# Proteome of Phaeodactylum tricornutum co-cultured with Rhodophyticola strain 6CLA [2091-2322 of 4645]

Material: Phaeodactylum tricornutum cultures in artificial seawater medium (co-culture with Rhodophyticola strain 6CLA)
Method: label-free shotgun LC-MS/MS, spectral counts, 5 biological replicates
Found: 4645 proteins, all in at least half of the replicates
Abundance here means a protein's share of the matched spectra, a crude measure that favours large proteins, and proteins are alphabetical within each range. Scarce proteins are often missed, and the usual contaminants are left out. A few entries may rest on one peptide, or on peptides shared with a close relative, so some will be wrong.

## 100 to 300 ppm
{"gene_or_accession": 2746668283, "protein": "Ga0206392_0535 amino acid/amide ABC transporter substrate-binding protein (HAAT family) [uncultured Rhodobacteriaceae sp. PT6CLA]"}
{"gene_or_accession": 2746670695, "protein": ""}
{"gene_or_accession": "AROB", "protein": "3-dehydroquinate synthase {ECO:0000313"}
{"gene_or_accession": "MS", "protein": "Malate synthase {ECO:0000256"}
{"gene_or_accession": "Phatr3_EG01208.p1", "protein": ""}
{"gene_or_accession": "Phatr3_EG02217.p1", "protein": "Predicted protein {ECO:0000313"}
{"gene_or_accession": "Phatr3_J12595.p1", "protein": "Methionine aminopeptidase {ECO:0000256"}
{"gene_or_accession": "Phatr3_J13789.p1", "protein": "GTP:AMP phosphotransferase, mitochondrial {ECO:0000256"}
{"gene_or_accession": "Phatr3_J19103.p1", "protein": "Predicted protein {ECO:0000313"}
{"gene_or_accession": "Phatr3_J21135.p1", "protein": "Predicted protein {ECO:0000313"}
{"gene_or_accession": "Phatr3_J37018.p1", "protein": "Predicted protein {ECO:0000313"}
{"gene_or_accession": "Phatr3_J42958.p1", "protein": "Predicted protein {ECO:0000313"}
{"gene_or_accession": "Phatr3_J44673.p1", "protein": "Predicted protein {ECO:0000313"}
{"gene_or_accession": "Phatr3_J46690.p1", "protein": "Predicted protein {ECO:0000313"}
{"gene_or_accession": "Phatr3_J46698.p1", "protein": "Predicted protein {ECO:0000313"}
{"gene_or_accession": "Phatr3_J48203.p1", "protein": "Predicted protein {ECO:0000313"}
{"gene_or_accession": "Phatr3_J48511.p1", "protein": "Predicted protein {ECO:0000313"}
{"gene_or_accession": "Phatr3_J7292.p1", "protein": "Predicted protein {ECO:0000313"}

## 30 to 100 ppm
{"id": 2746668510, "description": "Ga0206392_0762 SSU ribosomal protein S9P [uncultured Rhodobacteriaceae sp. PT6CLA]"}
{"id": 2746669098, "description": "Ga0206392_1350 phosphoenolpyruvate synthase [uncultured Rhodobacteriaceae sp. PT6CLA]"}
{"id": 2746669560, "description": "Ga0206392_1812 2-oxoglutarate dehydrogenase E2 component [uncultured Rhodobacteriaceae sp. PT6CLA]"}
{"id": 2746669778, "description": "Ga0206392_2030 hypothetical protein [uncultured Rhodobacteriaceae sp. PT6CLA]"}
{"id": 2746670337, "description": "Ga0206392_2589 propanol-preferring alcohol dehydrogenase [uncultured Rhodobacteriaceae sp. PT6CLA]"}
{"id": 2746670652, "description": "Ga0206392_2904 SSU ribosomal protein S10P [uncultured Rhodobacteriaceae sp. PT6CLA]"}
{"id": 2746670671, "description": "Ga0206392_2923 SSU ribosomal protein S8P [uncultured Rhodobacteriaceae sp. PT6CLA]"}
{"id": 2746671256, "description": "Ga0206392_3508 response regulator receiver domain-containing protein [uncultured Rhodobacteriaceae sp. PT6CLA]"}
{"id": 2746671387, "description": "Ga0206392_3639 hypothetical protein [uncultured Rhodobacteriaceae sp. PT6CLA]"}
{"id": "ACL1", "description": "Precursor of ligase long chain acyl-coa ligase {ECO:0000313"}
{"id": "ADY18510.1", "description": "ATPase subunit 6 (mitochondrion)"}
{"id": "AOX1", "description": "Acyl-coenzyme A oxidase {ECO:0000256"}
{"id": "CDKA2", "description": "Predicted protein {ECO:0000313"}
{"id": "CPD3", "description": "Class II CPD photolyase {ECO:0000313"}
{"id": "ELO6B_2", "description": "Elongation of fatty acids protein {ECO:0000256"}
{"id": "FBPC3", "description": "Fructose-1,6-bisphosphatase {ECO:0000313"}
{"id": "FRE3", "description": "Ferric reductase {ECO:0000313"}
{"id": "FRU3", "description": "Frustulin 3 {ECO:0000313"}
{"id": "GLO_2", "description": "Glyoxalase {ECO:0000313"}
{"id": "GLRXC2", "description": "Glutaredoxin {ECO:0000313"}
{"id": "H2A-M1", "description": "Histone H2A {ECO:0000256"}
{"id": "HUFD2", "description": "Predicted protein {ECO:0000313"}
{"id": "LHCR8", "description": "Protein fucoxanthin chlorophyll a/c protein {ECO:0000313"}
{"id": "NRPS", "description": "Non ribosomal peptide synthase {ECO:0000313"}
{"id": "Phatr3_draftJ1048.p1", "description": ""}
{"id": "Phatr3_draftJ1628.p1", "description": "Predicted protein {ECO:0000313"}
{"id": "Phatr3_draftJ1639.p1", "description": "Predicted protein {ECO:0000313"}
{"id": "Phatr3_draftJ1686.p1", "description": "Predicted protein {ECO:0000313"}
{"id": "Phatr3_EG00136.p1", "description": ""}
{"id": "Phatr3_EG00397.p1", "description": ""}
{"id": "Phatr3_EG00940.p1", "description": ""}
{"id": "Phatr3_EG01077.p1", "description": ""}
{"id": "Phatr3_EG01286.p1", "description": ""}
{"id": "Phatr3_EG01287.p1", "description": ""}
{"id": "Phatr3_EG01333.p1", "description": ""}
{"id": "Phatr3_EG01672.p1", "description": ""}
{"id": "Phatr3_EG01804.p1", "description": ""}
{"id": "Phatr3_EG01894.p1", "description": "Predicted protein {ECO:0000313"}
{"id": "Phatr3_EG01945.p1", "description": ""}
{"id": "Phatr3_EG01965.p1", "description": "Predicted protein {ECO:0000313"}
{"id": "Phatr3_EG01992.p1", "description": ""}
{"id": "Phatr3_EG02032.p1", "description": ""}
{"id": "Phatr3_EG02253.p1", "description": "Predicted protein {ECO:0000313"}
{"id": "Phatr3_EG02352.p1", "description": "Predicted protein {ECO:0000313"}
{"id": "Phatr3_EG02355.p1", "description": "Predicted protein {ECO:0000313"}
{"id": "Phatr3_EG02361.p1", "description": "Predicted protein {ECO:0000313"}
{"id": "Phatr3_EG02434.p1", "description": ""}
{"id": "Phatr3_EG02533.p1", "description": "Predicted protein {ECO:0000313"}
{"id": "Phatr3_EG02584.p1", "description": "Predicted protein {ECO:0000313"}
{"id": "Phatr3_EG02597.p1", "description": "Predicted protein {ECO:0000313"}
{"id": "Phatr3_J10196.p1", "description": "Ribosomal protein L37 {ECO:0000256"}
{"id": "Phatr3_J10362.p1", "description": "Predicted protein {ECO:0000313"}
{"id": "Phatr3_J10454.p1", "description": "Predicted protein {ECO:0000313"}
{"id": "Phatr3_J10531.p1", "description": ""}
{"id": "Phatr3_J10532.p1", "description": "Predicted protein {ECO:0000313"}
{"id": "Phatr3_J10567.p1", "description": "Predicted protein {ECO:0000313"}
{"id": "Phatr3_J10893.p1", "description": "Predicted protein {ECO:0000313"}
{"id": "Phatr3_J11953.p1", "description": "Predicted protein {ECO:0000313"}
{"id": "Phatr3_J12028.p1", "description": ""}
{"id": "Phatr3_J12172.p1", "description": "Predicted protein {ECO:0000313"}
{"id": "Phatr3_J12238.p1", "description": "Predicted protein {ECO:0000313"}
{"id": "Phatr3_J12330.p1", "description": "2-C-methyl-D-erythritol 2,4-cyclodiphosphate synthase {ECO:0000256"}
{"id": "Phatr3_J12887.p1", "description": "Predicted protein {ECO:0000313"}
{"id": "Phatr3_J12969.p1", "description": "Predicted protein {ECO:0000313"}
{"id": "Phatr3_J13078.p1", "description": "Predicted protein {ECO:0000313"}
{"id": "Phatr3_J13233.p1", "description": "Predicted protein {ECO:0000313"}
{"id": "Phatr3_J13791.p1", "description": "Predicted protein {ECO:0000313"}
{"id": "Phatr3_J14345.p1", "description": "Predicted protein {ECO:0000313"}
{"id": "Phatr3_J14626.p1", "description": "Predicted protein {ECO:0000313"}
{"id": "Phatr3_J14645.p1", "description": "Predicted protein {ECO:0000313"}
{"id": "Phatr3_J15688.p1", "description": "Predicted protein {ECO:0000313"}
{"id": "Phatr3_J15709.p1", "description": "Predicted protein {ECO:0000313"}
{"id": "Phatr3_J16787.p1", "description": "Predicted protein {ECO:0000313"}
{"id": "Phatr3_J18080.p1", "description": "Predicted protein {ECO:0000313"}
{"id": "Phatr3_J18859.p1", "description": "60S ribosomal protein L36 {ECO:0000256"}
{"id": "Phatr3_J20308.p1", "description": "Predicted protein {ECO:0000313"}
{"id": "Phatr3_J20445.p1", "description": "Predicted protein {ECO:0000313"}
{"id": "Phatr3_J21744.p1", "description": "Predicted protein {ECO:0000313"}
{"id": "Phatr3_J231.p1", "description": "Predicted protein {ECO:0000313"}
{"id": "Phatr3_J24783.p1", "description": "Predicted protein {ECO:0000313"}
{"id": "Phatr3_J25183.p1", "description": "Predicted protein {ECO:0000313"}
{"id": "Phatr3_J25521.p1", "description": "Predicted protein {ECO:0000313"}
{"id": "Phatr3_J26029.p1", "description": "Predicted protein {ECO:0000313"}
{"id": "Phatr3_J26157.p1", "description": "Predicted protein {ECO:0000313"}
{"id": "Phatr3_J28743.p1", "description": "Predicted protein {ECO:0000313"}
{"id": "Phatr3_J31147.p1", "description": ""}
{"id": "Phatr3_J31827.p1", "description": "Predicted protein {ECO:0000313"}
{"id": "Phatr3_J31834.p1", "description": "Predicted protein {ECO:0000313"}
{"id": "Phatr3_J31963.p1", "description": "Predicted protein {ECO:0000313"}
{"id": "Phatr3_J31973.p1", "description": "Predicted protein {ECO:0000313"}
{"id": "Phatr3_J32272.p1", "description": ""}
{"id": "Phatr3_J32759.p1", "description": ""}
{"id": "Phatr3_J33295.p1", "description": "Predicted protein {ECO:0000313"}
{"id": "Phatr3_J33325.p1", "description": "Predicted protein {ECO:0000313"}
{"id": "Phatr3_J33530.p1", "description": "Predicted protein {ECO:0000313"}
{"id": "Phatr3_J34157.p1", "description": "Predicted protein {ECO:0000313"}
{"id": "Phatr3_J34505.p1", "description": "Predicted protein {ECO:0000313"}
{"id": "Phatr3_J3527.p1", "description": ""}
{"id": "Phatr3_J35566.p1", "description": "Predicted protein {ECO:0000313"}
{"id": "Phatr3_J35958.p1", "description": "Predicted protein {ECO:0000313"}
{"id": "Phatr3_J37671.p1", "description": "Predicted protein {ECO:0000313"}
{"id": "Phatr3_J38009.p1", "description": "Predicted protein {ECO:0000313"}
{"id": "Phatr3_J38678.p1", "description": "Predicted protein {ECO:0000313"}
{"id": "Phatr3_J38736.p1", "description": "Predicted protein {ECO:0000313"}
{"id": "Phatr3_J39282.p1", "description": "Predicted protein {ECO:0000313"}
{"id": "Phatr3_J40052.p1", "description": ""}
{"id": "Phatr3_J40200.p1", "description": "Predicted protein {ECO:0000313"}
{"id": "Phatr3_J40656.p1", "description": "Predicted protein {ECO:0000313"}
{"id": "Phatr3_J41069.p1", "description": "Predicted protein {ECO:0000313"}
{"id": "Phatr3_J41238.p1", "description": "Predicted protein {ECO:0000313"}
{"id": "Phatr3_J41476.p1", "description": "Predicted protein {ECO:0000313"}
{"id": "Phatr3_J41745.p1", "description": "Predicted protein {ECO:0000313"}
{"id": "Phatr3_J42559.p1", "description": "Predicted protein {ECO:0000313"}
{"id": "Phatr3_J43164.p1", "description": "Predicted protein {ECO:0000313"}
{"id": "Phatr3_J43215.p1", "description": "Predicted protein {ECO:0000313"}
{"id": "Phatr3_J43243.p1", "description": "Predicted protein {ECO:0000313"}
{"id": "Phatr3_J43425.p1", "description": "Predicted protein {ECO:0000313"}
{"id": "Phatr3_J43490.p1", "description": "Predicted protein {ECO:0000313"}
{"id": "Phatr3_J43541.p1", "description": ""}
{"id": "Phatr3_J43697.p1", "description": "Branched-chain-amino-acid aminotransferase {ECO:0000256"}
{"id": "Phatr3_J43698.p1", "description": "Predicted protein {ECO:0000313"}
{"id": "Phatr3_J43709.p1", "description": "Predicted protein {ECO:0000313"}
{"id": "Phatr3_J43911.p1", "description": "Predicted protein {ECO:0000313"}
{"id": "Phatr3_J44024.p1", "description": "Predicted protein {ECO:0000313"}
{"id": "Phatr3_J44086.p1", "description": "Predicted protein {ECO:0000313"}
{"id": "Phatr3_J44139.p1", "description": "Predicted protein {ECO:0000313"}
{"id": "Phatr3_J44249.p1", "description": "Predicted protein {ECO:0000313"}
{"id": "Phatr3_J44427.p1", "description": "Predicted protein {ECO:0000313"}
{"id": "Phatr3_J44529.p1", "description": "Predicted protein {ECO:0000313"}
{"id": "Phatr3_J44584.p1", "description": "Predicted protein {ECO:0000313"}
{"id": "Phatr3_J44592.p1", "description": "Predicted protein {ECO:0000313"}
{"id": "Phatr3_J44806.p1", "description": "Predicted protein {ECO:0000313"}
{"id": "Phatr3_J44864.p1", "description": "Predicted protein {ECO:0000313"}
{"id": "Phatr3_J44926.p1", "description": "Predicted protein {ECO:0000313"}
{"id": "Phatr3_J45223.p1", "description": "Predicted protein {ECO:0000313"}
{"id": "Phatr3_J45240.p1", "description": "Predicted protein {ECO:0000313"}
{"id": "Phatr3_J45332.p1", "description": "Predicted protein {ECO:0000313"}
{"id": "Phatr3_J45339.p1", "description": "Predicted protein {ECO:0000313"}
{"id": "Phatr3_J45340.p1", "description": "Predicted protein {ECO:0000313"}
{"id": "Phatr3_J45547.p1", "description": "Predicted protein {ECO:0000313"}
{"id": "Phatr3_J45589.p1", "description": "Predicted protein {ECO:0000313"}
{"id": "Phatr3_J45689.p1", "description": "Predicted protein {ECO:0000313"}
{"id": "Phatr3_J45722.p1", "description": "Predicted protein {ECO:0000313"}
{"id": "Phatr3_J46100.p1", "description": "Predicted protein {ECO:0000313"}
{"id": "Phatr3_J46154.p1", "description": "Predicted protein {ECO:0000313"}
{"id": "Phatr3_J46210.p1", "description": "Predicted protein {ECO:0000313"}
{"id": "Phatr3_J46212.p1", "description": "Predicted protein {ECO:0000313"}
{"id": "Phatr3_J46479.p1", "description": "Translation initiation factor eif-2bgamma {ECO:0000313"}
{"id": "Phatr3_J46483.p1", "description": "Predicted protein {ECO:0000313"}
{"id": "Phatr3_J46579.p1", "description": "Predicted protein {ECO:0000313"}
{"id": "Phatr3_J46600.p1", "description": "Predicted protein {ECO:0000313"}
{"id": "Phatr3_J46664.p1", "description": "Predicted protein {ECO:0000313"}
{"id": "Phatr3_J46694.p1", "description": "Predicted protein {ECO:0000313"}
{"id": "Phatr3_J46728.p1", "description": "Predicted protein {ECO:0000313"}
{"id": "Phatr3_J46950.p1", "description": "Predicted protein {ECO:0000313"}
{"id": "Phatr3_J47019.p1", "description": "Predicted protein {ECO:0000313"}
{"id": "Phatr3_J47022.p1", "description": "Predicted protein {ECO:0000313"}
{"id": "Phatr3_J47039.p1", "description": "Predicted protein {ECO:0000313"}
{"id": "Phatr3_J47328.p1", "description": "Predicted protein {ECO:0000313"}
{"id": "Phatr3_J47363.p1", "description": "Predicted protein {ECO:0000313"}
{"id": "Phatr3_J47426.p1", "description": "Predicted protein {ECO:0000313"}
{"id": "Phatr3_J47430.p1", "description": "Predicted protein {ECO:0000313"}
{"id": "Phatr3_J47449.p1", "description": "Predicted protein {ECO:0000313"}
{"id": "Phatr3_J47648.p1", "description": "Predicted protein {ECO:0000313"}
{"id": "Phatr3_J47655.p1", "description": "Predicted protein {ECO:0000313"}
{"id": "Phatr3_J47874.p1", "description": "Predicted protein {ECO:0000313"}
{"id": "Phatr3_J47970.p1", "description": "Predicted protein {ECO:0000313"}
{"id": "Phatr3_J48025.p1", "description": "Predicted protein {ECO:0000313"}
{"id": "Phatr3_J48208.p1", "description": "Predicted protein {ECO:0000313"}
{"id": "Phatr3_J48381.p1", "description": "Predicted protein {ECO:0000313"}
{"id": "Phatr3_J48517.p1", "description": "Predicted protein {ECO:0000313"}
{"id": "Phatr3_J48692.p1", "description": "Predicted protein {ECO:0000313"}
{"id": "Phatr3_J48802.p1", "description": "Predicted protein {ECO:0000313"}
{"id": "Phatr3_J48806.p1", "description": "Predicted protein {ECO:0000313"}
{"id": "Phatr3_J48850.p1", "description": "Predicted protein {ECO:0000313"}
{"id": "Phatr3_J48859.p1", "description": "Predicted protein {ECO:0000313"}
{"id": "Phatr3_J48923.p1", "description": "Predicted protein {ECO:0000313"}
{"id": "Phatr3_J49065.p1", "description": "Predicted protein {ECO:0000313"}
{"id": "Phatr3_J49091.p1", "description": "Predicted protein {ECO:0000313"}
{"id": "Phatr3_J49437.p1", "description": "Nucleoside-diphosphate-sugar epimerases-like protein {ECO:0000313"}
{"id": "Phatr3_J49552.p1", "description": "Predicted protein {ECO:0000313"}
{"id": "Phatr3_J49686.p1", "description": "Predicted protein {ECO:0000313"}
{"id": "Phatr3_J49782.p1", "description": "Predicted protein {ECO:0000313"}
{"id": "Phatr3_J50014.p1", "description": "Predicted protein {ECO:0000313"}
{"id": "Phatr3_J50076.p1", "description": "Predicted protein {ECO:0000313"}
{"id": "Phatr3_J50136.p1", "description": "Predicted protein {ECO:0000313"}
{"id": "Phatr3_J50397.p1", "description": "Predicted protein {ECO:0000313"}
{"id": "Phatr3_J50463.p1", "description": "Predicted protein {ECO:0000313"}
{"id": "Phatr3_J50498.p1", "description": "Predicted protein {ECO:0000313"}
{"id": "Phatr3_J50592.p1", "description": "Predicted protein {ECO:0000313"}
{"id": "Phatr3_J51604.p1", "description": "Predicted protein {ECO:0000313"}
{"id": "Phatr3_J52268.p1", "description": "Lysophospholipase {ECO:0000313"}
{"id": "Phatr3_J52684.p1", "description": "Predicted protein {ECO:0000313"}
{"id": "Phatr3_J54855.p1", "description": "Predicted protein {ECO:0000313"}
{"id": "Phatr3_J7026.p1", "description": ""}
{"id": "Phatr3_J7426.p1", "description": "Predicted protein {ECO:0000313"}
{"id": "Phatr3_J7679.p1", "description": "Predicted protein {ECO:0000313"}
{"id": "Phatr3_J7801.p1", "description": ""}
{"id": "Phatr3_J8976.p1", "description": "Predicted protein {ECO:0000313"}
{"id": "Phatr3_J9033.p1", "description": "Predicted protein {ECO:0000313"}
{"id": "Phatr3_J9241.p1", "description": "Predicted protein {ECO:0000313"}
{"id": "Phatr3_J9372.p1", "description": "Predicted protein {ECO:0000313"}
{"id": "PHERS", "description": "Phenylalanyl-trna synthetase class IIc family protein {ECO:0000313"}
{"id": "psaC", "description": "Photosystem I iron-sulfur center"}
{"id": "PSY", "description": "Phytoene synthase {ECO:0000313"}
{"id": "PTUMPS", "description": "Uridine-5-monophosphate synthase {ECO:0000313"}
{"id": "RAB18", "description": "Predicted protein {ECO:0000313"}
{"id": "RFC2", "description": "Predicted protein {ECO:0000313"}
{"id": "rpl19", "description": "Large ribosomal subunit protein bL19c"}
{"id": "SEC13", "description": "Predicted protein {ECO:0000313"}
{"id": "SSDH", "description": "Succinate semialdehyde dehydrogenase {ECO:0000313"}
{"id": "TRD3", "description": ""}
{"id": "UNC84/SAD1", "description": "Sad1 and UNC84 domain containing {ECO:0000313"}
{"id": "ycf4", "description": "Photosystem I assembly protein Ycf4"}